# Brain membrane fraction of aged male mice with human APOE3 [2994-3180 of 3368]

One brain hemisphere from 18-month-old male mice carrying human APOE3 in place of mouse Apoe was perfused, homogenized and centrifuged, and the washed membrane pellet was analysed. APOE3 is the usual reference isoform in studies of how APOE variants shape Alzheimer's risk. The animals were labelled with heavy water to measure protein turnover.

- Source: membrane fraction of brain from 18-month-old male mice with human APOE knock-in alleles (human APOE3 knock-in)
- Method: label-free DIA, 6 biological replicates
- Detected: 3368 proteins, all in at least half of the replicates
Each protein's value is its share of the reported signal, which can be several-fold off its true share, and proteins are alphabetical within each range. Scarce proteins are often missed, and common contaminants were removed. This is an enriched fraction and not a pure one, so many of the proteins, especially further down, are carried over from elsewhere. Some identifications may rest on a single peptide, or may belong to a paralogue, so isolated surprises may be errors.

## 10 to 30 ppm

| Gene name | Accession | Protein | Annotated in |
| --- | --- | --- | --- |
| Aaas | P58742 | Aladin | nucleus and nuclear pore complex |
| Abhd11 | Q8K4F5 | sn-1-specific diacylglycerol lipase ABHD11 | mitochondrion |
| Adcyap1r1 | P70205 | Pituitary adenylate cyclase-activating polypeptide type I receptor | cell membrane |
| Adissp | Q9D1K7 | Adipose-secreted signaling protein | secreted |
| Ahsg | P29699 | Alpha-2-HS-glycoprotein | secreted |
| Alg5 | Q9DB25 | Dolichyl-phosphate beta-glucosyltransferase | endoplasmic reticulum |
| Ankh | Q9JHZ2 | Mineralization regulator ANKH | cell membrane |
| Ap3s1 | Q9DCR2 | AP-3 complex subunit sigma-1 | Golgi and cytoplasmic vesicle membrane |
| Aplp1 | Q03157 | Amyloid beta precursor like protein 1 | cell membrane and cytoplasm |
| Armc8 | Q9DBR3 | Armadillo repeat-containing protein 8 | nucleus and cytoplasm |
| Atxn2 | O70305 | Ataxin-2 | cytoplasm |
| Bckdk | O55028 | Branched-chain alpha-ketoacid dehydrogenase kinase | mitochondrion |
| Bzw1 | Q9CQC6 | eIF5-mimic protein 2 |  |
| Cars1 | Q9ER72 | Cysteine--tRNA ligase, cytoplasmic | cytoplasm |
| Ccdc90b | Q8C3X2 | Coiled-coil domain-containing protein 90B, mitochondrial | mitochondrion |
| Chrm2 | Q9ERZ4 | Muscarinic acetylcholine receptor M2 | cell membrane and postsynaptic cell membrane |
| Clec2l | P0C7M9 | C-type lectin domain family 2 member L | membrane |
| Clptm1l | Q8BXA5 | Lipid scramblase CLPTM1L | endoplasmic reticulum |
| Clstn1 | Q9EPL2 | Calsyntenin-1 | postsynaptic cell membrane and endoplasmic reticulum |
| Cnnm3 | Q32NY4 | Metal transporter CNNM3 | cell membrane |
| Copz1 | P61924 | Coatomer subunit zeta-1 | cytoplasm and Golgi |
| Crtc1 | Q68ED7 | CREB-regulated transcription coactivator 1 | cytoplasm and nucleus |
| Dhx30 | Q99PU8 | ATP-dependent RNA helicase DHX30 | cytoplasm and mitochondrion |
| Efnb1 | P52795 | Ephrin-B1 | cell membrane and membrane raft |
| Ephb3 | P54754 | Ephrin type-B receptor 3 | cell membrane and cell projection |
| Erbin | Q80TH2 | Erbin | cell junction and hemidesmosome |
| Erlin1 | Q91X78 | Erlin-1 | endoplasmic reticulum |
| Fam131b | Q3TY60 | Protein FAM131B |  |
| Fmr1 | P35922 | Fragile X messenger ribonucleoprotein 1 | cytoplasm and cytoplasmic ribonucleoprotein granule |
| Fn1 | P11276 | Fibronectin | secreted and extracellular space |
| Gabra5 | Q8BHJ7 | Gamma-aminobutyric acid receptor subunit alpha-5 | postsynaptic cell membrane and cell membrane |
| Gatad2b | Q8VHR5 | Transcriptional repressor p66-beta | nucleus and chromosome |
| Gba2 | Q69ZF3 | Non-lysosomal glucosylceramidase | endoplasmic reticulum and Golgi |
| Ggt5 | Q9Z2A9 | Glutathione hydrolase 5 proenzyme | membrane |
| Glb1 | P23780 | Beta-galactosidase | lysosome |
| Glrb | P48168 | Glycine receptor subunit beta | postsynaptic cell membrane and synapse |
| Gpc6 | Q9R087 | Glypican-6 | cell membrane and secreted |
| Hdac1 | O09106 | Histone deacetylase 1 | nucleus |
| Itpa | Q9D892 | Inosine triphosphate pyrophosphatase | cytoplasm |
| Kcnt1 | Q6ZPR4 | Potassium channel subfamily T member 1 | cell membrane |
| Kif3a | P28741 | Kinesin-like protein KIF3A | cytoplasm and cytoskeleton |
| Kifbp | Q6ZPU9 | KIF-binding protein | cytoplasm and cytoskeleton |
| Lamtor2 | Q9JHS3 | Ragulator complex protein LAMTOR2 | late endosome membrane and lysosome |
| Lars1 | Q8BMJ2 | Leucine--tRNA ligase, cytoplasmic | cytoplasm |
| Lclat1 | Q3UN02 | Lysocardiolipin acyltransferase 1 | endoplasmic reticulum |
| Lgalsl | Q8VED9 | Galectin-related protein |  |
| Luc7l2 | Q7TNC4 | Putative RNA-binding protein Luc7-like 2 | nucleus and nucleoplasm |
| Marcksl1 | P28667 | MARCKS-related protein | cytoplasm and cytoskeleton |
| Mark4 | Q8CIP4 | MAP/microtubule affinity-regulating kinase 4 | cytoplasm and cytoskeleton |
| Mdga2 | P60755 | MAM domain-containing glycosylphosphatidylinositol anchor protein 2 | cell membrane |
| Mrpl1 | Q99N96 | Large ribosomal subunit protein uL1m | mitochondrion |
| Mrpl28 | Q9D1B9 | Large ribosomal subunit protein bL28m | mitochondrion |
| Mrpl49 | Q9CQ40 | Large ribosomal subunit protein mL49 | mitochondrion |
| Mycbp2 | Q7TPH6 | E3 ubiquitin-protein ligase MYCBP2 | nucleus and cell projection |
| Naga | Q9QWR8 | Alpha-N-acetylgalactosaminidase | lysosome |
| Ncstn | P57716 | Nicastrin | membrane and cytoplasmic vesicle membrane |
| Nedd4 | P46935 | E3 ubiquitin-protein ligase NEDD4 | cytoplasm and nucleus |
| Nipa1 | Q8BHK1 | Magnesium transporter NIPA1 | cell membrane and early endosome |
| Nit2 | Q9JHW2 | Omega-amidase NIT2 | cytoplasm |
| Nxf1 | Q99JX7 | Nuclear RNA export factor 1 | nucleus and nucleoplasm |
| Parl | Q5XJY4 | Presenilin-associated rhomboid-like protein, mitochondrial | mitochondrion and nucleus |
| Phkb | Q7TSH2 | Phosphorylase b kinase regulatory subunit beta | cell membrane |
| Plin4 | O88492 | Perilipin-4 | cell membrane and cytoplasm |
| Plxnc1 | Q9QZC2 | Plexin-C1 | membrane |
| Prep | Q9QUR6 | Prolyl endopeptidase | cytoplasm |
| Prpsap1 | Q9D0M1 | Phosphoribosyl pyrophosphate synthase-associated protein 1 |  |
| Psmb7 | P70195 | Proteasome subunit beta type-7 | cytoplasm and nucleus |
| Ptpre | P49446 | Receptor-type tyrosine-protein phosphatase epsilon | cell membrane and cytoplasm |
| Rab11fip2 | G3XA57 | Rab11 family-interacting protein 2 | cell membrane and recycling endosome membrane |
| Ralyl | Q8BTF8 | RNA-binding Raly-like protein |  |
| Rars1 | Q9D0I9 | Arginine--tRNA ligase, cytoplasmic | cytoplasm and cytosol |
| Rasgrp2 | Q9QUG9 | RAS guanyl-releasing protein 2 | cytoplasm and cytosol |
| Rims4 | P60191 | Regulating synaptic membrane exocytosis protein 4 | synapse |
| Rint1 | Q8BZ36 | RAD50-interacting protein 1 | cytoplasm and endoplasmic reticulum |
| Rnh1 | Q91VI7 | Ribonuclease inhibitor | cytoplasm and nucleus |
| Rptor | Q8K4Q0 | Regulatory-associated protein of mTOR | cytoplasm and lysosome |
| Sf3b5 | Q923D4 | Splicing factor 3B subunit 5 | nucleus |
| Sfxn2 | Q925N2 | Sideroflexin-2 | mitochondrion |
| Sgsm1 | Q8BPQ7 | Small G protein signaling modulator 1 | Golgi and cytoplasm |
| Sirt3 | Q8R104 | NAD-dependent protein deacetylase sirtuin-3 | mitochondrion and cytoplasm |
| Skic8 | Q9ERF3 | Superkiller complex protein 8 | nucleus and cytoplasm |
| Slc25a32 | Q8BMG8 | Solute carrier family 25 member 32 | mitochondrion |
| Slc29a2 | Q61672 | Equilibrative nucleoside transporter 2 | apical cell membrane and basolateral cell membrane |
| Slc8a3 | S4R2P9 | Sodium/calcium exchanger 3 | cell membrane and perikaryon |
| Stx5 | Q8K1E0 | Syntaxin-5 | endoplasmic reticulum and Golgi |
| Timmdc1 | Q8BUY5 | Complex I assembly factor TIMMDC1, mitochondrial | mitochondrion |
| Trappc4 | Q9ES56 | Trafficking protein particle complex subunit 4 | postsynaptic cell membrane and Golgi |
| Trir | Q9D735 | Telomerase RNA component interacting RNase |  |
| Trpm1 | Q2TV84 | Transient receptor potential cation channel subfamily M member 1 | cell membrane and endoplasmic reticulum |
| Tsnax | Q9QZE7 | Translin-associated protein X | cytoplasm and perinuclear region |
| Vta1 | Q9CR26 | Vacuolar protein sorting-associated protein VTA1 homolog | cytoplasm and endosome membrane |

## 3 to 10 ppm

| Gene name | Accession | Description | Annotated in |
| --- | --- | --- | --- |
| Abca7 | Q91V24 | ATP-binding cassette sub-family A member 7 | cell membrane and Golgi |
| Abraxas2 | Q3TCJ1 | BRISC complex subunit Abraxas 2 | cytoplasm and nucleus |
| Adprh | P54923 | ADP-ribosylhydrolase ARH1 |  |
| Aip | O08915 | AH receptor-interacting protein | cytoplasm |
| Angel2 | Q8K1C0 | Protein angel homolog 2 |  |
| Ano8 | Q6PB70 | Anoctamin-8 | cell membrane |
| Anxa1 | P10107 | Annexin A1 | nucleus and cytoplasm |
| Ap1s1 | P61967 | AP-1 complex subunit sigma-1A | Golgi and cytoplasmic vesicle membrane |
| Arsa | P50428 | Arylsulfatase A | endoplasmic reticulum and lysosome |
| Baiap3 | Q80TT2 | BAI1-associated protein 3 | cytoplasm and cytosol |
| Btf3 | Q64152 | Transcription factor BTF3 | cytoplasm and nucleus |
| Cad | B2RQC6 | Multifunctional protein CAD | cytoplasm and nucleus |
| Casq2 | O09161 | Calsequestrin-2 | sarcoplasmic reticulum lumen |
| Cdh11 | P55288 | Cadherin-11 | cell membrane |
| Coq5 | Q9CXI0 | 2-methoxy-6-polyprenyl-1,4-benzoquinol methylase, mitochondrial | mitochondrion |
| Cox7a1 | P56392 | Cytochrome c oxidase subunit 7A1, mitochondrial | mitochondrion |
| Cpne7 | Q0VE82 | Copine-7 | cytoplasm and nucleus |
| Creb1 | Q01147 | Cyclic AMP-responsive element-binding protein 1 | nucleus |
| Ctsl | P06797 | Procathepsin L | lysosome and apical cell membrane |
| Dennd1a | Q8K382 | DENN domain-containing protein 1A | cytoplasmic vesicle and clathrin-coated vesicle membrane |
| Dgat1 | Q9Z2A7 | Diacylglycerol O-acyltransferase 1 | endoplasmic reticulum |
| Drg1 | P32233 | Developmentally-regulated GTP-binding protein 1 | nucleus and cytoplasm |
| Eif3b | Q8JZQ9 | Eukaryotic translation initiation factor 3 subunit B | cytoplasm and stress granule |
| Entpd1 | P55772 | Ectonucleoside triphosphate diphosphohydrolase 1 | membrane and caveola |
| Ephx2 | P34914 | Bifunctional epoxide hydrolase 2 | cytoplasm and peroxisome |
| Fam136a | Q9CR98 | Protein FAM136A |  |
| Fnta | Q61239 | Protein farnesyltransferase/geranylgeranyltransferase type-1 subunit alpha |  |
| Gabra4 | Q9D6F4 | Gamma-aminobutyric acid receptor subunit alpha-4 | cell membrane and postsynaptic cell membrane |
| Galc | P54818 | Galactocerebrosidase | lysosome |
| Gid8 | Q9D7M1 | Glucose-induced degradation protein 8 homolog | cytoplasm and nucleus |
| Gipc1 | Q9Z0G0 | PDZ domain-containing protein GIPC1 | cytoplasm and membrane |
| Gprasp1 | Q5U4C1 | G-protein coupled receptor-associated sorting protein 1 | cytoplasm |
| Guf1 | Q8C3X4 | Translation factor Guf1, mitochondrial | mitochondrion |
| Hmgb3 | O54879 | High mobility group protein B3 | nucleus and chromosome |
| Idi1 | P58044 | Isopentenyl-diphosphate Delta-isomerase 1 | peroxisome |
| Ikbkb | O88351 | Inhibitor of nuclear factor kappa-B kinase subunit beta | cytoplasm and nucleus |
| Ints3 | Q7TPD0 | Integrator complex subunit 3 | nucleus and cytoplasm |
| Itgb5 | O70309 | Integrin beta-5 | cell membrane |
| Kif3c | O35066 | Kinesin-like protein KIF3C | cytoplasm and cytoskeleton |
| Lcp1 | Q61233 | Plastin-2 | cytoplasm and cytoskeleton |
| Map4k4 | P97820 | Mitogen-activated protein kinase kinase kinase kinase 4 | cytoplasm |
| Mat2b | Q99LB6 | Methionine adenosyltransferase 2 subunit beta |  |
| Mlst8 | Q9DCJ1 | Target of rapamycin complex subunit LST8 | lysosome and cytoplasm |
| Mpi | Q924M7 | Mannose-6-phosphate isomerase | cytoplasm |
| Mtatp6 | P00848 | ATP synthase F(0) complex subunit a | mitochondrion |
| Mzt2 | Q9CQ25 | Mitotic-spindle organizing protein 2 | cytoplasm and cytoskeleton |
| Nfix | P70257 | Nuclear factor 1 X-type | nucleus |
| Ninj1 | O70131 | Ninjurin-1 | cell membrane and synaptic cell membrane |
| Nup107 | Q8BH74 | Nuclear pore complex protein Nup107 | nucleus and nuclear pore complex |
| Nup35 | Q8R4R6 | Nucleoporin NUP35 | nucleus and nuclear pore complex |
| Pacs2 | Q3V3Q7 | Phosphofurin acidic cluster sorting protein 2 | endoplasmic reticulum and mitochondrion |
| Pdzd8 | B9EJ80 | PDZ domain-containing protein 8 | endoplasmic reticulum |
| Penk | P22005 | Proenkephalin-A | cytoplasmic vesicle and secretory vesicle |
| Plaa | P27612 | Phospholipase A-2-activating protein | nucleus and cytoplasm |
| Plscr3 | Q9JIZ9 | Phospholipid scramblase 3 | mitochondrion and nucleus |
| Ppih | Q9D868 | Peptidyl-prolyl cis-trans isomerase H | nucleus and cytoplasm |
| Prkra | Q9WTX2 | Interferon-inducible double-stranded RNA-dependent protein kinase activator A | cytoplasm and perinuclear region |
| Prrc2a | Q7TSC1 | Protein PRRC2A | cytoplasm and nucleus |
| Psen1 | P49769 | Presenilin-1 | endoplasmic reticulum and Golgi |
| Psme2 | P97372 | Proteasome activator complex subunit 2 |  |
| Purg | Q8R4E6 | Purine-rich element-binding protein gamma | nucleus |
| Q8VE95 | Q8VE95 | UPF0598 protein C8orf82 homolog |  |
| Ranbp1 | P34022 | Ran-specific GTPase-activating protein |  |
| Rars2 | Q3U186 | Probable arginine--tRNA ligase, mitochondrial | mitochondrion |
| Rbm10 | Q99KG3 | RNA-binding protein 10 | nucleus |
| Rgs14 | P97492 | Regulator of G-protein signaling 14 | nucleus and pml body |
| Ripor1 | Q68FE6 | Rho family-interacting cell polarization regulator 1 | cytoplasm and Golgi |
| Rnf170 | Q8CBG9 | E3 ubiquitin-protein ligase RNF170 | endoplasmic reticulum |
| Rnmt | Q9D0L8 | mRNA cap guanine-N(7) methyltransferase | nucleus |
| Rpl22l1 | Q9D7S7 | Ribosomal protein eL22-like 1 |  |
| Rusf1 | Q91W34 | RUS family member 1 | membrane |
| S100a5 | P63084 | Protein S100-A5 |  |
| Selenom | Q8VHC3 | Selenoprotein M | cytoplasm and perinuclear region |
| Sf3a2 | Q62203 | Splicing factor 3A subunit 2 | nucleus |
| Slc6a3 | Q61327 | Sodium-dependent dopamine transporter | cell membrane and cell projection |
| Smarca2 | Q6DIC0 | SWI/SNF-related matrix-associated actin-dependent regulator of chromatin subfamily A member 2 | nucleus |
| Smpdl3b | P58242 | Acid sphingomyelinase-like phosphodiesterase 3b | secreted and cell membrane |
| Snrpc | Q62241 | U1 small nuclear ribonucleoprotein C | nucleus |
| Sorl1 | O88307 | Sortilin-related receptor | Golgi and endosome membrane |
| Srp14 | P16254 | Signal recognition particle 14 kDa protein | cytoplasm |
| Srp54 | P14576 | Signal recognition particle subunit SRP54 | nucleus and cytoplasm |
| Stt3a | P46978 | Dolichyl-diphosphooligosaccharide--protein glycosyltransferase subunit STT3A | endoplasmic reticulum |
| Tm9sf3 | Q9ET30 | Transmembrane 9 superfamily member 3 | membrane |
| Tmed4 | Q8R1V4 | Transmembrane emp24 domain-containing protein 4 | endoplasmic reticulum |
| Tmem132e | Q6IEE6 | Transmembrane protein 132E | membrane |
| Tmem9 | Q9CR23 | Proton-transporting V-type ATPase complex assembly regulator TMEM9 | lysosome and late endosome membrane |
| Tmem9b | Q9JJR8 | Transmembrane protein 9B | lysosome and early endosome membrane |
| Trpc3 | Q9QZC1 | Short transient receptor potential channel 3 | cell membrane |
| Txn2 | P97493 | Thioredoxin, mitochondrial | mitochondrion |
| Uba2 | Q9Z1F9 | SUMO-activating enzyme subunit 2 | cytoplasm and nucleus |
| Usp24 | B1AY13 | Ubiquitin carboxyl-terminal hydrolase 24 |  |
| Usp30 | Q3UN04 | Ubiquitin carboxyl-terminal hydrolase 30 | mitochondrion |
| Vps39 | Q8R5L3 | Vam6/Vps39-like protein | cytoplasm and lysosome |
| Xkr7 | Q5GH64 | XK-related protein 7 | cell membrane |
| Yif1b | Q9CX30 | Protein YIF1B | endoplasmic reticulum and Golgi |
| Zyx | Q62523 | Zyxin | cytoplasm and cytoskeleton |